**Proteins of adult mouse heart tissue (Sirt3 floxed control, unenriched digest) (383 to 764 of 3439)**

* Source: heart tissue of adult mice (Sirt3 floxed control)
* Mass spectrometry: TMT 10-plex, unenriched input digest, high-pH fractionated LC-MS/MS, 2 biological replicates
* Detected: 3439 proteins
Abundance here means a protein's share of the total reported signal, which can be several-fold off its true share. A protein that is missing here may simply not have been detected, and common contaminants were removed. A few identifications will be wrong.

383. Serpinc1 (Antithrombin-III): 480 ppm
384. Cct8 (T-complex protein 1 subunit theta): 480 ppm
385. Ank2 (Ankyrin-2): 480 ppm
386. Cfl1 (Cofilin-1): 470 ppm
387. Dpysl2/Elmo1 (Dihydropyrimidinase-related protein 2): 470 ppm
388. Pgm5/Pgm1 (Phosphoglucomutase-like protein 5): 470 ppm
389. Lmnb1 (Lamin-B1): 470 ppm
390. Usp5 (Ubiquitin carboxyl-terminal hydrolase 5): 460 ppm
391. Synpo2 (Synaptopodin-2): 460 ppm
392. Gcdh (Glutaryl-CoA dehydrogenase, mitochondrial): 460 ppm
393. Adh5 (Alcohol dehydrogenase class-3): 460 ppm
394. Myo1c (Unconventional myosin-Ic): 460 ppm
395. Me3 (NADP-dependent malic enzyme, mitochondrial): 460 ppm
396. Adk (Adenosine kinase): 460 ppm
397. Eef1g (Elongation factor 1-gamma): 460 ppm
398. Hmgb1 (High mobility group protein B1): 460 ppm
399. Rpl7 (Large ribosomal subunit protein uL30): 460 ppm
400. Gc (Vitamin D-binding protein): 460 ppm
401. Nit2 (Omega-amidase NIT2): 460 ppm
402. Macrod1 (ADP-ribose glycohydrolase MACROD1): 460 ppm
403. Spta1 (Spectrin alpha chain, erythrocytic 1): 450 ppm
404. Tagln (Transgelin): 450 ppm
405. Fkbp3 (Peptidyl-prolyl cis-trans isomerase FKBP3): 450 ppm
406. Ywhag (14-3-3 protein gamma): 450 ppm
407. Fech (Ferrochelatase, mitochondrial): 450 ppm
408. Ctnna3 (Catenin alpha-3): 450 ppm
409. Ptges2 (Prostaglandin E synthase 2): 440 ppm
410. Atp5f1e (ATP synthase F(1) complex subunit epsilon, mitochondrial): 440 ppm
411. Hnrnpa2b1/Hnrnpa0/Hnrnpa3 (Heterogeneous nuclear ribonucleoproteins A2/B1): 440 ppm
412. Rmdn1 (Regulator of microtubule dynamics protein 1): 440 ppm
413. Cav1/Cav3 (Caveolin-1): 440 ppm
414. Atp5mk (ATP synthase F(0) complex subunit k, mitochondrial): 440 ppm
415. Cavin2 (Caveolae-associated protein 2): 440 ppm
416. Apool (MICOS complex subunit Mic27): 440 ppm
417. Lama4 (Laminin subunit alpha-4): 440 ppm
418. Dbi (Acyl-CoA-binding protein): 440 ppm
419. Ckb (Creatine kinase B-type): 440 ppm
420. Taldo1 (Transaldolase): 440 ppm
421. Mtx2 (Metaxin-2): 440 ppm
422. Glod4 (Glyoxalase domain-containing protein 4): 430 ppm
423. Cavin4 (Caveolae-associated protein 4): 430 ppm
424. Hsd17b4 (Peroxisomal multifunctional enzyme type 2): 430 ppm
425. Ndufb7 (NADH dehydrogenase [ubiquinone] 1 beta subcomplex subunit 7): 420 ppm
426. Ywhah/Ywhag/Ywhab (14-3-3 protein eta): 420 ppm
427. Atp5f1d (ATP synthase F(1) complex subunit delta, mitochondrial): 420 ppm
428. Syncrip (Heterogeneous nuclear ribonucleoprotein Q): 420 ppm
429. Prkar2a (Protein kinase, cAMP dependent regulatory, type II alpha): 420 ppm
430. Nme1 (Nucleoside diphosphate kinase A): 420 ppm
431. Afg1l (AFG1-like ATPase): 420 ppm
432. Cast (Calpastatin): 420 ppm
433. Psmd1 (26S proteasome non-ATPase regulatory subunit 1): 420 ppm
434. Dnaja2 (DnaJ homolog subfamily A member 2): 420 ppm
435. Dcn (Decorin): 410 ppm
436. Cct6a (T-complex protein 1 subunit zeta): 410 ppm
437. Ndufa2 (NADH dehydrogenase [ubiquinone] 1 alpha subcomplex subunit 2): 410 ppm
438. Dysf (Dysferlin): 410 ppm
439. Tcp1 (T-complex protein 1 subunit alpha): 410 ppm
440. Serpina3m (Serine protease inhibitor A3M): 410 ppm
441. Lmo7 (LIM domain only 7): 410 ppm
442. Calu (Calumenin): 410 ppm
443. Nampt (Nicotinamide phosphoribosyltransferase): 410 ppm
444. Atad3a (ATPase family AAA domain-containing protein 3A): 410 ppm
445. Dctn2 (Dynactin subunit 2): 410 ppm
446. Ces1c (Carboxylesterase 1C): 400 ppm
447. Fkbp4 (Peptidyl-prolyl cis-trans isomerase FKBP4): 400 ppm
448. Serpinh1 (Serpin H1): 400 ppm
449. Tns1 (Tensin-1): 400 ppm
450. Ptgr2 (Prostaglandin reductase 2): 400 ppm
451. Cbr1 (Carbonyl reductase [NADPH] 1): 400 ppm
452. Fgg (Fibrinogen gamma chain): 400 ppm
453. Actr1a/Actr2/Actb/… (Alpha-centractin): 400 ppm
454. Fermt2 (Fermitin family homolog 2): 400 ppm
455. Psmc3 (26S proteasome regulatory subunit 6A): 400 ppm
456. Eif3a (Eukaryotic translation initiation factor 3 subunit A): 400 ppm
457. Psmc5 (26S proteasome regulatory subunit 8): 390 ppm
458. Kif5b (Kinesin-1 heavy chain): 390 ppm
459. Hibadh (3-hydroxyisobutyrate dehydrogenase, mitochondrial): 390 ppm
460. Adsl (Adenylosuccinate lyase): 390 ppm
461. Dctn1 (Dynactin subunit 1): 390 ppm
462. Ppid/Ppif/Ranbp2 (Peptidyl-prolyl cis-trans isomerase D): 390 ppm
463. Myl9/Myl2 (Myosin regulatory light polypeptide 9): 390 ppm
464. Rps19 (Small ribosomal subunit protein eS19): 390 ppm
465. Ndufb11 (NADH dehydrogenase [ubiquinone] 1 beta subcomplex subunit 11, mitochondrial): 390 ppm
466. Psmd2 (26S proteasome non-ATPase regulatory subunit 2): 390 ppm
467. Xdh (Xanthine dehydrogenase/oxidase): 390 ppm
468. Gpx4 (Glutathione peroxidase): 380 ppm
469. Cox7c (Cytochrome c oxidase subunit 7C, mitochondrial): 380 ppm
470. Hnrnpk (Heterogeneous nuclear ribonucleoprotein K): 380 ppm
471. Ywhaz (14-3-3 protein zeta/delta): 380 ppm
472. Gstp1 (Glutathione S-transferase P 1): 380 ppm
473. Gpd1 (Glycerol-3-phosphate dehydrogenase [NAD(+)], cytoplasmic): 380 ppm
474. Acyp2 (Acylphosphatase-2): 380 ppm
475. Rpl5 (Large ribosomal subunit protein uL18): 380 ppm
476. Lum (Lumican): 380 ppm
477. Lpl (Lipoprotein lipase): 380 ppm
478. Cand2/Cand1 (Cullin-associated NEDD8-dissociated protein 2): 380 ppm
479. Pygl/Pygm/Pygb (Glycogen phosphorylase, liver form): 380 ppm
480. Cct4 (T-complex protein 1 subunit delta): 380 ppm
481. Cct3 (T-complex protein 1 subunit gamma): 370 ppm
482. Ndufb6 (NADH dehydrogenase [ubiquinone] 1 beta subcomplex subunit 6): 370 ppm
483. H1-2 (Histone H1.2): 370 ppm
484. Pdia6 (Protein disulfide-isomerase A6): 370 ppm
485. Kpnb1 (Importin subunit beta-1): 370 ppm
486. Jph2 (Junctophilin-2): 370 ppm
487. Ilk (Scaffold protein ILK): 370 ppm
488. Bphl (Serine hydrolase BPHL): 370 ppm
489. Uqcrh (Cytochrome b-c1 complex subunit 6, mitochondrial): 370 ppm
490. Rplp0 (Large ribosomal subunit protein uL10): 370 ppm
491. Prosc (Pyridoxal phosphate homeostasis protein): 370 ppm
492. Adss1 (Adenylosuccinate synthetase isozyme 1): 370 ppm
493. Rps9 (Small ribosomal subunit protein uS4): 370 ppm
494. Acaa1a (3-ketoacyl-CoA thiolase A, peroxisomal): 370 ppm
495. Bckdhb (2-oxoisovalerate dehydrogenase subunit beta, mitochondrial): 370 ppm
496. Reep5 (Receptor expression-enhancing protein): 360 ppm
497. Tfam (Transcription factor A, mitochondrial): 360 ppm
498. Ccdc141 (Coiled-coil domain-containing protein 141): 360 ppm
499. Tpt1 (Translationally-controlled tumor protein): 360 ppm
500. Ppa1 (Inorganic pyrophosphatase): 360 ppm
501. Pdk2 ([Pyruvate dehydrogenase (acetyl-transferring)] kinase isozyme 2, mitochondrial): 360 ppm
502. Pafah1b1/Erp44 (Platelet-activating factor acetylhydrolase IB subunit beta): 360 ppm
503. Fhl1 (Four and a half LIM domains protein 1): 360 ppm
504. Palmd (Palmdelphin): 360 ppm
505. Cisd1 (CDGSH iron-sulfur domain-containing protein 1): 360 ppm
506. Rps3a (Small ribosomal subunit protein eS1): 360 ppm
507. Rack1 (Small ribosomal subunit protein RACK1): 360 ppm
508. Cct2 (T-complex protein 1 subunit beta): 360 ppm
509. Acadsb (Short/branched chain specific acyl-CoA dehydrogenase, mitochondrial): 360 ppm
510. Hdlbp (Vigilin): 360 ppm
511. Pfn1 (Profilin-1): 360 ppm
512. Gart (Trifunctional purine biosynthetic protein adenosine-3): 360 ppm
513. Rplp2 (Large ribosomal subunit protein P2): 360 ppm
514. Me1 (NADP-dependent malic enzyme): 360 ppm
515. Cfh (Complement factor H): 360 ppm
516. Aco1 (Cytoplasmic aconitate hydratase): 360 ppm
517. Capzb (F-actin-capping protein subunit beta): 360 ppm
518. Nqo1 (NAD(P)H dehydrogenase [quinone] 1): 360 ppm
519. St13 (Hsc70-interacting protein): 350 ppm
520. Slc12a7 (Solute carrier family 12 member 7): 350 ppm
521. Vps35 (Vacuolar protein sorting-associated protein 35): 350 ppm
522. Eif5a (Eukaryotic translation initiation factor 5A-1): 350 ppm
523. Eif4a1/Eif4a2 (Eukaryotic initiation factor 4A-I): 350 ppm
524. Akr7a2 (Aflatoxin B1 aldehyde reductase member 2): 350 ppm
525. Col6a6 (Collagen alpha-6(VI) chain): 350 ppm
526. Nceh1 (Neutral cholesterol ester hydrolase 1): 350 ppm
527. Plin3 (Perilipin-3): 350 ppm
528. Dars1 (Aspartate--tRNA ligase, cytoplasmic): 340 ppm
529. Glo1 (Lactoylglutathione lyase): 340 ppm
530. Adprhl1 ([Protein ADP-ribosylarginine] hydrolase-like protein 1): 340 ppm
531. Msra (Mitochondrial peptide methionine sulfoxide reductase): 340 ppm
532. Psmc2 (26S proteasome regulatory subunit 7): 340 ppm
533. Psma4 (Proteasome subunit alpha type-4): 340 ppm
534. Rpl23a-ps3 (Ribosomal protein L23A, pseudogene 3): 340 ppm
535. S100a1 (Protein S100): 340 ppm
536. Abcd3 (ATP-binding cassette sub-family D member 3): 340 ppm
537. Ddx3y/Ddx3x (ATP-dependent RNA helicase DDX3Y): 330 ppm
538. Rnh1 (Ribonuclease inhibitor): 330 ppm
539. Txlnb (Beta-taxilin): 330 ppm
540. Pabpc4 (Polyadenylate-binding protein): 330 ppm
541. Gsta4 (Glutathione S-transferase A4): 330 ppm
542. 9030617O03Rik (RIKEN cDNA 9030617O03 gene): 330 ppm
543. Tubb4a/Tubb4b/Tubb6 (Tubulin beta-4A chain): 330 ppm
544. Asrgl1 (Isoaspartyl peptidase/L-asparaginase): 330 ppm
545. Rps16 (Small ribosomal subunit protein uS9): 330 ppm
546. Mfn1 (Mitofusin-1): 330 ppm
547. Tagln2 (Transgelin-2): 330 ppm
548. Rpn1 (Dolichyl-diphosphooligosaccharide--protein glycosyltransferase subunit 1): 320 ppm
549. Ezr (Ezrin): 320 ppm
550. Cct7 (T-complex protein 1 subunit eta): 320 ppm
551. Fahd1 (Oxaloacetate tautomerase FAHD1, mitochondrial): 320 ppm
552. Ddt (D-dopachrome decarboxylase): 320 ppm
553. Mvp (Major vault protein): 320 ppm
554. Cluh (Clustered mitochondria protein homolog): 320 ppm
555. Dag1 (Dystroglycan 1): 320 ppm
556. Myh14 (Myosin-14): 320 ppm
557. Hspa1a/Hspa8/Hspa1l/… (Heat shock 70 kDa protein 1A): 320 ppm
558. Cald1 (Caldesmon 1): 320 ppm
559. Gk (Glycerol kinase): 320 ppm
560. Ces1d (Carboxylesterase 1D): 320 ppm
561. Fga (Fibrinogen alpha chain): 320 ppm
562. Acad8 (Acyl-Coenzyme A dehydrogenase family, member 8): 320 ppm
563. Rpl6 (Large ribosomal subunit protein eL6): 320 ppm
564. Palld (Palladin): 320 ppm
565. Gys1 (Glycogen [starch] synthase, muscle): 310 ppm
566. Atp5mg (ATP synthase F(0) complex subunit g, mitochondrial): 310 ppm
567. Mpi (Mannose-6-phosphate isomerase): 310 ppm
568. Rtn4ip1 (Reticulon 4 interacting protein 1): 310 ppm
569. Dsg2 (Desmoglein-2): 310 ppm
570. Mecr (Enoyl-[acyl-carrier-protein] reductase, mitochondrial): 310 ppm
571. Sqor (Sulfide:quinone oxidoreductase, mitochondrial): 310 ppm
572. Cdh13 (Cadherin-13): 310 ppm
573. Txn (Thioredoxin): 310 ppm
574. Bcl2l13 (Bcl-2-like protein 13): 310 ppm
575. Apoa4 (Apolipoprotein A-IV): 310 ppm
576. Gars1 (Glycine--tRNA ligase): 310 ppm
577. Ptpn11 (Tyrosine-protein phosphatase non-receptor type 11): 310 ppm
578. Eef1d (Elongation factor 1-delta): 310 ppm
579. Bckdha (2-oxoisovalerate dehydrogenase subunit alpha, mitochondrial): 310 ppm
580. Tkt (Transketolase): 310 ppm
581. Fahd2a (Oxaloacetate tautomerase Fahd2a, mitochondrial): 310 ppm
582. Anxa11 (Annexin A11): 310 ppm
583. Atad1 (Outer mitochondrial transmembrane helix translocase): 310 ppm
584. Fn1 (Fibronectin): 310 ppm
585. Usp14 (Ubiquitin carboxyl-terminal hydrolase 14): 310 ppm
586. Hspa4l (Heat shock 70 kDa protein 4L): 300 ppm
587. Snta1 (Alpha-1-syntrophin): 300 ppm
588. Oxnad1 (Oxidoreductase NAD-binding domain-containing protein 1): 300 ppm
589. Hmgcl (Hydroxymethylglutaryl-CoA lyase, mitochondrial): 300 ppm
590. Acad11 (Acyl-CoA dehydrogenase family member 11): 300 ppm
591. Rab1b (Ras-related protein Rab-1B): 300 ppm
592. Psme1 (Proteasome activator complex subunit 1): 300 ppm
593. Eif4g1 (Eukaryotic translation initiation factor 4 gamma 1): 300 ppm
594. Serbp1 (SERPINE1 mRNA-binding protein 1): 300 ppm
595. Dnaja3 (DnaJ homolog subfamily A member 3, mitochondrial): 300 ppm
596. Slc8a1 (Sodium/calcium exchanger 1): 300 ppm
597. Nfs1 (Cysteine desulfurase): 300 ppm
598. Gdi1 (Rab GDP dissociation inhibitor alpha): 300 ppm
599. Ttr (Transthyretin): 300 ppm
600. Lgals1 (Galectin-1): 300 ppm
601. Pgd (6-phosphogluconate dehydrogenase, decarboxylating): 290 ppm
602. Mthfd1 (C-1-tetrahydrofolate synthase, cytoplasmic): 290 ppm
603. Acsf2 (Medium-chain acyl-CoA ligase ACSF2, mitochondrial): 290 ppm
604. Myo18a (Unconventional myosin-XVIIIa): 290 ppm
605. Cacna2d1 (Voltage-dependent calcium channel subunit alpha-2/delta-1): 290 ppm
606. Mapre2 (Microtubule-associated protein RP/EB family member 2): 290 ppm
607. Cdh2 (Cadherin-2): 290 ppm
608. Dtna (Dystrobrevin alpha): 290 ppm
609. Rsu1 (Ras suppressor protein 1): 290 ppm
610. Mpc1 (Mitochondrial pyruvate carrier 1): 290 ppm
611. Comt (Catechol O-methyltransferase): 290 ppm
612. Qars1 (Glutamine--tRNA ligase): 290 ppm
613. Clic4 (Chloride intracellular channel protein 4): 290 ppm
614. H1-0 (Histone H1.0): 290 ppm
615. Aimp1 (Aminoacyl tRNA synthase complex-interacting multifunctional protein 1): 290 ppm
616. Psmc4 (26S proteasome regulatory subunit 6B): 280 ppm
617. Psmc1 (26S proteasome regulatory subunit 4): 280 ppm
618. Kng1 (Kininogen-1): 280 ppm
619. Paics (Bifunctional phosphoribosylaminoimidazole carboxylase/phosphoribosylaminoimidazole succinocarboxamide synthetase): 280 ppm
620. Ddb1 (DNA damage-binding protein 1): 280 ppm
621. Limch1 (LIM and calponin homology domains-containing protein 1): 280 ppm
622. Ola1 (Obg-like ATPase 1): 280 ppm
623. Tsfm (Elongation factor Ts, mitochondrial): 280 ppm
624. Actn1 (Alpha actinin 1a): 280 ppm
625. Gsn (Gelsolin): 280 ppm
626. Ca2 (Carbonic anhydrase 2): 280 ppm
627. Cap1 (Adenylyl cyclase-associated protein 1): 280 ppm
628. Ap2b1 (AP-2 complex subunit beta): 280 ppm
629. Ipo5 (Importin-5): 280 ppm
630. Acsf3 (Malonate--CoA ligase ACSF3, mitochondrial): 280 ppm
631. Synpo (Synaptopodin): 270 ppm
632. Grhpr (Glyoxylate reductase/hydroxypyruvate reductase): 270 ppm
633. Mlycd (Malonyl-CoA decarboxylase, mitochondrial): 270 ppm
634. Kars (Lysine--tRNA ligase): 270 ppm
635. Abcb8 (Mitochondrial potassium channel ATP-binding subunit): 270 ppm
636. Xirp2 (Xin actin-binding repeat-containing protein 2): 270 ppm
637. Rpl28 (Large ribosomal subunit protein eL28): 270 ppm
638. Ndufb4 (NADH dehydrogenase [ubiquinone] 1 beta subcomplex subunit 4): 270 ppm
639. H2ac21/H2az1/Hist1h2af/… (Histone H2A type 2-B): 270 ppm
640. Ahcy (Adenosylhomocysteinase): 270 ppm
641. Col15a1 (Collagen alpha-1(XV) chain): 270 ppm
642. Tacc2 (Transforming acidic coiled-coil-containing protein 2): 270 ppm
643. Gpd1l (Glycerol-3-phosphate dehydrogenase 1-like protein): 270 ppm
644. Pcbp2/Pcbp1 (Poly(rC)-binding protein 2): 270 ppm
645. Gnas/Gna12/Gna13/… (Guanine nucleotide-binding protein G(s) subunit alpha isoforms short): 270 ppm
646. Psma3 (Proteasome subunit alpha type-3): 270 ppm
647. Rps12 (40S ribosomal protein S12): 270 ppm
648. Serpina1e (Alpha-1-antitrypsin 1-5): 270 ppm
649. Myl6 (Myosin light polypeptide 6): 270 ppm
650. Rpl3l (Large ribosomal subunit protein uL3-like): 270 ppm
651. Tpp2 (Tripeptidyl-peptidase 2): 270 ppm
652. Atic (Bifunctional purine biosynthesis protein ATIC): 270 ppm
653. Psap (Prosaposin): 260 ppm
654. Ndufa3 (NADH dehydrogenase [ubiquinone] 1 alpha subcomplex subunit 3): 260 ppm
655. Ppp1r3a (Protein phosphatase 1 regulatory subunit 3A): 260 ppm
656. Anxa1 (Annexin A1): 260 ppm
657. Ndufb3 (NADH dehydrogenase [ubiquinone] 1 beta subcomplex subunit 3): 260 ppm
658. Rpl13a (Large ribosomal subunit protein uL13): 260 ppm
659. Apoo (MICOS complex subunit Mic26): 260 ppm
660. Prkar1a (cAMP-dependent protein kinase type I-alpha regulatory subunit): 260 ppm
661. Akr1a1 (Aldo-keto reductase family 1 member A1): 260 ppm
662. Myot (Myotilin): 260 ppm
663. Sod1 (Superoxide dismutase [Cu-Zn]): 260 ppm
664. Dnaja4 (DnaJ homolog subfamily A member 4): 260 ppm
665. Slc16a1 (Monocarboxylate transporter 1): 260 ppm
666. Itga7 (Integrin alpha-7): 260 ppm
667. Suox (Sulfite oxidase, mitochondrial): 260 ppm
668. Pmpcb/Uqcrc1 (Mitochondrial-processing peptidase subunit beta): 260 ppm
669. Rtcb (RNA-splicing ligase RtcB homolog): 260 ppm
670. Capn2 (Calpain-2 catalytic subunit): 260 ppm
671. Aldh7a1 (Alpha-aminoadipic semialdehyde dehydrogenase): 260 ppm
672. Rps8 (Small ribosomal subunit protein eS8): 260 ppm
673. Isoc1 (Isochorismatase domain-containing protein 1): 260 ppm
674. Col1a1 (Collagen alpha-1(I) chain): 260 ppm
675. Mlip (Muscular LMNA-interacting protein): 260 ppm
676. Arhgdia (Rho GDP-dissociation inhibitor 1): 250 ppm
677. Col1a2 (Collagen alpha-2(I) chain): 250 ppm
678. Rhoa/Rhoc (Transforming protein RhoA): 250 ppm
679. Lims1 (LIM and senescent cell antigen-like-containing domain protein): 250 ppm
680. Psmc6 (26S proteasome regulatory subunit 10B): 250 ppm
681. Rac1 (RAS-related C3 botulinum substrate 1, isoform CRA_a): 250 ppm
682. Bsg (Basigin): 250 ppm
683. Synpo2l (Synaptopodin 2-like protein): 250 ppm
684. Matr3 (Matrin-3): 250 ppm
685. Cmbl (Carboxymethylenebutenolidase homolog): 250 ppm
686. Art3 (Ecto-ADP-ribosyltransferase 3): 250 ppm
687. Aldob/Aldoa (Fructose-bisphosphate aldolase B): 250 ppm
688. Prkacb/Prkaca (cAMP-dependent protein kinase catalytic subunit beta): 250 ppm
689. Tpm4 (Tropomyosin alpha-4 chain): 250 ppm
690. Pnpt1 (Polyribonucleotide nucleotidyltransferase 1, mitochondrial): 250 ppm
691. Ube2l3 (Ubiquitin-conjugating enzyme E2 L3): 250 ppm
692. Fam162a (Protein FAM162A): 250 ppm
693. Ctsb (Cathepsin B): 250 ppm
694. Rps7 (Small ribosomal subunit protein eS7): 250 ppm
695. Ahsg (Alpha-2-HS-glycoprotein): 250 ppm
696. Rps2 (Small ribosomal subunit protein uS5): 250 ppm
697. Ndufv3 (NADH dehydrogenase [ubiquinone] flavoprotein 3, mitochondrial): 250 ppm
698. Rps10 (Small ribosomal subunit protein eS10): 250 ppm
699. Spg7 (Mitochondrial inner membrane m-AAA protease component paraplegin): 250 ppm
700. Hsph1/Hspa4l (Heat shock protein 105 kDa): 240 ppm
701. Plin2 (Perilipin-2): 240 ppm
702. Coq6 (Ubiquinone biosynthesis monooxygenase COQ6, mitochondrial): 240 ppm
703. Hnrnpab (Heterogeneous nuclear ribonucleoprotein A/B): 240 ppm
704. Rpl17 (Large ribosomal subunit protein uL22): 240 ppm
705. Lmnb2 (Lamin-B2): 240 ppm
706. Mrpl11 (Large ribosomal subunit protein uL11m): 240 ppm
707. Ap2a2/Ap2a1 (AP-2 complex subunit alpha-2): 240 ppm
708. Cap2 (Adenylyl cyclase-associated protein 2): 240 ppm
709. Ndufaf4 (NADH dehydrogenase [ubiquinone] 1 alpha subcomplex assembly factor 4): 240 ppm
710. Ccdc90b/Mcur1 (Coiled-coil domain-containing protein 90B, mitochondrial): 240 ppm
711. Capza2 (F-actin-capping protein subunit alpha-2): 240 ppm
712. Psma7 (Proteasome subunit alpha type-7): 240 ppm
713. Lta4h (Leukotriene A-4 hydrolase): 240 ppm
714. Tuba8 (Tubulin alpha-8 chain): 240 ppm
715. Ak4 (Adenylate kinase 4, mitochondrial): 240 ppm
716. Gbe1 (1,4-alpha-glucan-branching enzyme): 240 ppm
717. Ssb (Lupus La protein homolog): 240 ppm
718. Dnajc11 (DnaJ homolog subfamily C member 11): 240 ppm
719. Macroh2a1 (Core histone macro-H2A.1): 240 ppm
720. Rpl10 (Large ribosomal subunit protein uL16): 240 ppm
721. Bcap31 (B-cell receptor-associated protein 31): 240 ppm
722. F2 (Prothrombin): 240 ppm
723. Hnrnpd (Heterogeneous nuclear ribonucleoprotein D0): 240 ppm
724. Ndufb1 (NADH dehydrogenase [ubiquinone] 1 beta subcomplex subunit 1): 240 ppm
725. Cdc37 (Hsp90 co-chaperone Cdc37): 240 ppm
726. Col4a2 (Collagen alpha-2(IV) chain): 240 ppm
727. Abcb7 (Iron-sulfur clusters transporter ABCB7, mitochondrial): 230 ppm
728. Ndufb8 (NADH dehydrogenase [ubiquinone] 1 beta subcomplex subunit 8, mitochondrial): 230 ppm
729. Bgn (Biglycan): 230 ppm
730. Amacr (Alpha-methylacyl-CoA racemase): 230 ppm
731. Rars1 (Arginine--tRNA ligase, cytoplasmic): 230 ppm
732. Clu (Clusterin): 230 ppm
733. Hint1 (Adenosine 5'-monophosphoramidase HINT1): 230 ppm
734. Eml1 (Echinoderm microtubule-associated protein-like 1): 230 ppm
735. mCG_116671: 230 ppm
736. Psmd11 (26S proteasome non-ATPase regulatory subunit 11): 230 ppm
737. Rpl10a (Ribosomal protein): 230 ppm
738. Rpl27 (Large ribosomal subunit protein eL27): 230 ppm
739. Rps13 (Small ribosomal subunit protein uS15): 230 ppm
740. Mrpl12 (Large ribosomal subunit protein bL12m): 230 ppm
741. Rpl13 (Large ribosomal subunit protein eL13): 230 ppm
742. Taco1 (Translational activator of cytochrome c oxidase 1): 230 ppm
743. Osbp (Oxysterol-binding protein 1): 230 ppm
744. Eef1b (Elongation factor 1-beta): 230 ppm
745. Rab11b (Ras-related protein Rab-11B): 230 ppm
746. Fam136a (Protein FAM136A): 230 ppm
747. Uba52/Rps27a (Ubiquitin-ribosomal protein eL40 fusion protein): 230 ppm
748. Anp32a (Acidic leucine-rich nuclear phosphoprotein 32 family member A): 230 ppm
749. Tuba4a (Tubulin alpha chain): 230 ppm
750. Dnpep (Aspartyl aminopeptidase): 230 ppm
751. Hhatl (Protein-cysteine N-palmitoyltransferase HHAT-like protein): 230 ppm
752. Nid2 (Nidogen-2): 230 ppm
753. Anxa7 (Annexin A7): 230 ppm
754. Myzap (Myocardial zonula adherens protein): 230 ppm
755. Agpat3 (1-acyl-sn-glycerol-3-phosphate acyltransferase gamma): 230 ppm
756. Rpl7a (Large ribosomal subunit protein eL8): 230 ppm
757. Rps11 (Small ribosomal subunit protein uS17): 220 ppm
758. Mtch2 (Mitochondrial carrier homolog 2): 220 ppm
759. Ckap4 (Cytoskeleton-associated protein 4): 220 ppm
760. Cand1 (Cullin-associated NEDD8-dissociated protein 1): 220 ppm
761. Fis1 (Mitochondrial fission 1 protein): 220 ppm
762. Cltb (Clathrin light chain B): 220 ppm
763. Sept7 (Septin-7): 220 ppm
764. Pacsin3 (Protein kinase C and casein kinase II substrate protein 3): 220 ppm